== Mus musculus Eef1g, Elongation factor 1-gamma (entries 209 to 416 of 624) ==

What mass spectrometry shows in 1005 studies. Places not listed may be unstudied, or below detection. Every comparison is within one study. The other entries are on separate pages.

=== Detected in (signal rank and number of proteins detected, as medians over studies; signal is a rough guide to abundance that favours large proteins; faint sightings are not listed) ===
diaphragm: #320 of 6100 (1 study)
peripheral nerve: #230 of 2900 (1 study)
alveolar type 2 cells: #260 of 3700 (1 study)
muscle: #250 of 3500 (3 studies, 120 to 270)
skin: #220 of 2600 (4 studies, 160 to 360)
splenic CD4+ T cells: #180 of 1700 (1 study)
4-cell embryo: #180 of 1700 (4 studies, 110 to 230)
γδT17 cells: #340 of 6100 (1 study)
bone marrow: #220 of 2600 (5 studies, 150 to 260)
metaphase II oocytes: #180 of 1600 (1 study)
pancreatic cancer organoids: #320 of 5100 (1 study)
spinal cord: #260 of 3300 (6 studies, 230 to 350)
cochlea: #160 of 1300 (1 study)
suprachiasmatic nucleus: #180 of 1500 (1 study)
colon epithelium (Mus musculus with Citrobacter rodentium): #360 of 6300 (1 study)
bone marrow-derived dendritic cells (Mus musculus with Murine coronavirus): #230 of 2600 (1 study)
macrophages: #340 of 5500 (2 studies, 300 to 390)
prefrontal cortex: #350 of 5600 (4 studies, 180 to 410)
forebrain: #320 of 4700 (2 studies, 240 to 400)
peritoneal mast cells: #320 of 4700 (1 study)
microglia: #350 of 5600 (10 studies, middle half 230 to 480)
jejunum: #320 of 4500 (4 studies, 180 to 340)
glomerular endothelial cells: #300 of 4000 (1 study)
liver: #320 of 4500 (97 studies, middle half 270 to 380)
marginal zone B cells: #340 of 4900 (1 study)
skeletal muscle: #270 of 3200 (17 studies, middle half 170 to 340)
glomeruli: #480 of 9700 (1 study)
splenic marginal zone B cells: #340 of 4900 (1 study)
naive CD4+ T cells: #280 of 3500 (4 studies, 210 to 660)
bone marrow neutrophils: #300 of 3700 (4 studies, 140 to 480)
brainstem: #350 of 5000 (2 studies, 220 to 470)
triceps brachii muscle: #220 of 2000 (1 study)
2-cell embryo: #210 of 1800 (2 studies, 180 to 240)
adipose tissue: #400 of 6500 (1 study)
cerebral cortex: #330 of 4400 (16 studies, middle half 290 to 440)
full-grown oocytes: #280 of 3200 (2 studies, 260 to 300)
large intestine: #420 of 7300 (1 study)
1-cell embryo: #220 of 2000 (2 studies, 180 to 260)
ventral tegmental area: #290 of 3200 (1 study)
hepatocytes: #300 of 3600 (6 studies, 140 to 900)
astrocytes: #420 of 6800 (2 studies, 120 to 720)
bone marrow stromal cells: #140 of 800 (1 study)
epididymal white adipose tissue: #350 of 4800 (5 studies, 120 to 450)
C2C12 myotubes: #310 of 3700 (4 studies, 280 to 370)
colon absorptive progenitor cells: #210 of 1600 (1 study)
cortical cultures: #270 of 2700 (2 studies, 140 to 400)
colon crypt stem cells: #210 of 1600 (1 study)
gastrocnemius muscle: #260 of 2300 (8 studies, middle half 200 to 320)
mini-oocytes: #420 of 6000 (1 study)
humerus: #85 of 240 (1 study)
gonadal white adipocytes: #480 of 7600 (1 study)
ileum: #220 of 1600 (3 studies, 100 to 260)
kidney glomerulus: #510 of 8800 (1 study)
retina: #300 of 3000 (16 studies, middle half 230 to 360)
brain endothelial cells: #310 of 3100 (7 studies, 180 to 570)
extensor digitorum longus muscle: #320 of 3400 (2 studies, 200 to 450)
hippocampus: #350 of 4100 (47 studies, middle half 280 to 440)
hematopoietic stem cells: #220 of 1500 (3 studies, 180 to 400)
small intestine epithelium: #370 of 4200 (2 studies, 270 to 470)
abscess interface (Mus musculus with Staphylococcus aureus): #260 of 2200 (1 study)
soleus muscle: #330 of 3500 (8 studies, middle half 240 to 400)
blood myeloid cells: #440 of 6000 (1 study)
prostate: #320 of 3100 (2 studies, 290 to 350)
peritoneal macrophages: #470 of 6800 (1 study)
tibialis anterior muscle: #250 of 1900 (4 studies, 87 to 330)
cecal submucosal edema: #260 of 2100 (1 study)
LSK hematopoietic stem and progenitor cells: #230 of 1500 (1 study)
brain: #390 of 4400 (46 studies, middle half 290 to 550)
gonadal adipose tissue: #470 of 6400 (1 study)
primary hepatocytes: #410 of 4900 (2 studies, 250 to 570)
thoracic aorta: #390 of 4400 (2 studies, 380 to 400)
colon secretory progenitor cells: #200 of 1100 (1 study)
colon enterocytes: #230 of 1500 (1 study)
mesangial cells: #350 of 3500 (1 study)
embryonic heart ventricle: #130 of 500 (1 study)
thalamus: #430 of 5200 (2 studies, 410 to 460)
corpus callosum: #440 of 5100 (2 studies, 360 to 510)
cortex: #310 of 2500 (5 studies, 190 to 440)
periodontal ligament: #140 of 500 (1 study)
bone marrow-derived macrophages (Mus musculus with Mycobacterium avium): #290 of 2100 (1 study)
lung: #440 of 5000 (22 studies, middle half 380 to 510)
cornea: #200 of 1000 (2 studies, 160 to 240)
kidney (Mus musculus with Mouse kidney parvovirus): #280 of 2100 (1 study)
kidney: #430 of 4800 (28 studies, middle half 340 to 520)
pancreatic beta cells: #330 of 2700 (2 studies, 300 to 350)
quadriceps muscle: #350 of 3100 (3 studies, 210 to 360)
right ventricle: #440 of 4800 (4 studies, 380 to 560)
brown adipose tissue: #390 of 3800 (12 studies, middle half 330 to 410)
saliva: #340 of 2700 (1 study)
splenic red pulp macrophages: #520 of 6400 (1 study)
hypothalamus: #400 of 3900 (9 studies, middle half 380 to 450)
Hoxb8-derived neutrophils: #410 of 3900 (1 study)
left ventricle: #440 of 4600 (7 studies, 220 to 530)
hepatoma cells: #610 of 8600 (1 study)
synovial fluid: #290 of 2000 (1 study)
kidney abscess (Mus musculus with Staphylococcus aureus): #300 of 2100 (1 study)
medial prefrontal cortex: #330 of 2400 (1 study)
subcutaneous white adipose tissue: #520 of 6100 (3 studies, 190 to 540)
intestinal crypts: #420 of 3800 (2 studies, 330 to 520)
alveolar macrophages: #440 of 4000 (1 study)
flexor digitorum brevis muscle: #290 of 1700 (1 study)
cerebellum: #410 of 3400 (13 studies, middle half 360 to 460)
mixed forebrain culture: #410 of 3300 (1 study)
lung endothelial cells: #210 of 900 (1 study)
muscle-tendon junction: #420 of 3400 (1 study)
heart: #420 of 3400 (38 studies, middle half 360 to 560)
colon tuft cells: #210 of 830 (1 study)
colonic mucus: #280 of 1500 (1 study)
dorsal root ganglion macrophages: #310 of 1900 (1 study)
ileum (Mus musculus with Schistosoma mansoni): #240 of 1100 (1 study)
glomerulus: #480 of 4200 (5 studies, 230 to 1100)
aorta: #400 of 2800 (6 studies, 300 to 670)
middle cerebral artery: #250 of 1100 (1 study)
nucleus pulposus: #510 of 4300 (1 study)
striatum: #540 of 4700 (11 studies, middle half 400 to 560)
seminal vesicle: #190 of 560 (1 study)
type II pneumocytes: #320 of 1600 (1 study)
mast cells: #650 of 6600 (1 study)
trachea: #290 of 1300 (1 study)
frontal cortex: #530 of 4200 (3 studies, 300 to 600)
tear fluid: #300 of 1300 (2 studies, 200 to 400)
heart left ventricle: #440 of 2500 (8 studies, middle half 270 to 470)
dentate gyrus: #550 of 3800 (2 studies, 540 to 560)
cone photoreceptors: #300 of 1100 (1 study)
aortic arch: #370 of 1700 (3 studies, 260 to 550)
dendritic cells: #220 of 560 (1 study)
olfactory bulb: #560 of 3600 (3 studies, 420 to 570)
medial forebrain bundle: #360 of 1500 (1 study)
aortic root: #470 of 2400 (1 study)
ear dermis: #430 of 2000 (1 study)
heart infarct border zone: #520 of 2900 (1 study)
skeletal muscle fibers: #380 of 1500 (3 studies, 250 to 380)
back skin dermis: #430 of 1900 (1 study)
cardiomyocytes: #430 of 1800 (3 studies, 340 to 460)
motor cortex: #460 of 2100 (1 study)
cornea (Mus musculus with Homo sapiens): #290 of 830 (1 study)
skeletal muscle endothelial cells: #290 of 810 (1 study)
nucleus accumbens: #430 of 1700 (4 studies, 190 to 640)
ventral mesencephalon: #410 of 1500 (1 study)
bronchoalveolar lavage fluid: #490 of 1900 (2 studies, 440 to 530)
caudate putamen: #440 of 1500 (1 study)
kidney cortex: #480 of 1700 (2 studies, 470 to 500)
blood plasma: #500 of 1700 (2 studies, 320 to 670)
ascites: #470 of 1500 (2 studies, 390 to 540)
superior mesenteric artery: #600 of 2400 (1 study)
intestinal dendritic cells: #300 of 580 (1 study)
intestinal crypt (Paneth cell-enriched): #400 of 1000 (1 study)
circle of Willis: #800 of 4000 (1 study)
kidney tubules: #1100 of 6100 (2 studies, 960 to 1200)
heart endothelial cells: #410 of 820 (1 study)
small mesenteric artery: #460 of 1100 (1 study)
intestinal villus: #470 of 1000 (1 study)
brain interstitial fluid: #340 of 510 (1 study)
amniotic fluid: #350 of 530 (1 study)
intestinal smooth muscle: #480 of 960 (1 study)
tendon: #860 of 3000 (2 studies, 560 to 1200)
gonadal white adipose tissue: #540 of 1000 (1 study)
urine: #800 of 2000 (1 study)
renal proximal tubule cells: #850 of 2000 (1 study)
Purkinje cells: #980 of 2600 (1 study)
liver-recruited macrophages: #1400 of 4600 (1 study)
cerebrospinal fluid: #940 of 2000 (2 studies, 800 to 1100)
rod photoreceptors: #720 of 1100 (1 study)
cerebral microvessels: #1200 of 2300 (1 study)
pancreatic ductal adenocarcinoma xenograft (Homo sapiens with Mus musculus): #1400 of 2800 (1 study)
mammary xenograft tumor (Homo sapiens with Mus musculus): #3400 of 8100 (1 study)
hippocampal graft (Homo sapiens with Mus musculus): #3600 of 7600 (1 study)

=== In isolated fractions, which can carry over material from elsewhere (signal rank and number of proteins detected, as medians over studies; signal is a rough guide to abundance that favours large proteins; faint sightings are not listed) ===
mesothelial cells, cytosol: #15 of 4200 (1 study)
J774 macrophages, light membranes: #14 of 3100 (1 study)
embryonic fibroblasts, chromatin gradient fraction 3: #10 of 990 (1 study)
small intestinal epithelial cells, cytosol: #23 of 4900 (1 study)
embryonic stem cells, cytosol: #24 of 3300 (1 study)
tail tendon, soluble fraction: #29 of 2600 (1 study)
embryonic fibroblasts, chromatin gradient fraction 2: #26 of 1900 (1 study)
embryonic fibroblasts, membranes: #48 of 3700 (1 study)
frontal cortex, synaptosomes: #45 of 3000 (1 study)
mesothelial cells, membranes: #67 of 6000 (1 study)
MH-S cells, extracellular vesicles: #61 of 4300 (1 study)
hepatic stellate cells, cytosol: #56 of 3100 (1 study)
embryonic fibroblasts, chromatin gradient fraction 4: #46 of 1900 (1 study)
stem cells, chromatin: #70 of 4300 (1 study)
small intestinal epithelial cells, membranes: #91 of 6400 (1 study)
C2C12 cells, cytoplasm: #120 of 6900 (1 study)
embryonic fibroblasts, cytoplasm: #66 of 2000 (1 study)
RAW264.7 cells, culture medium: #42 of 680 (1 study)
E0771 LM2 cells, plasma membrane: #99 of 3300 (1 study)
embryonic stem cells, nucleus: #110 of 4200 (3 studies, 75 to 300)
cortical neuron soma, soma: #140 of 5800 (1 study)
SCLC cells, extracellular vesicles: #86 of 2300 (1 study)
pancreatic cancer cells, culture medium: #96 of 2800 (1 study)
TKE2 cells, extracellular vesicles: #63 of 1200 (1 study)
cancer-associated fibroblasts, culture medium: #110 of 3400 (1 study)
4T1 cells, extracellular vesicles: #62 of 1100 (1 study)
gastrocnemius muscle, soluble fraction: #120 of 4300 (1 study)
small intestine, extracellular vesicles: #59 of 900 (1 study)
T-cell blasts, exosomes: #110 of 3100 (1 study)
bone marrow c-Kit+ cells, culture medium: #65 of 1000 (1 study)
primary myoblasts, cytoplasm: #130 of 3800 (1 study)
Renca cells, extracellular vesicles: #64 of 840 (1 study)
liver, nuclear extract: #180 of 6500 (1 study)
liver, extracellular vesicles: #82 of 1400 (1 study)
heart left ventricle, soluble fraction: #140 of 3800 (1 study)
cytotoxic T cells, culture medium: #77 of 1000 (1 study)
brain, nucleus: #130 of 3100 (1 study)
cerebral cortex, synaptic fraction: #100 of 1700 (1 study)
dermal microvascular endothelial cells, extracellular vesicles: #140 of 3300 (1 study)
cortical cultures, culture medium (Mus musculus with Human alphaherpesvirus 1): #130 of 2600 (1 study)
cerebral cortex, cytosol: #230 of 8200 (1 study)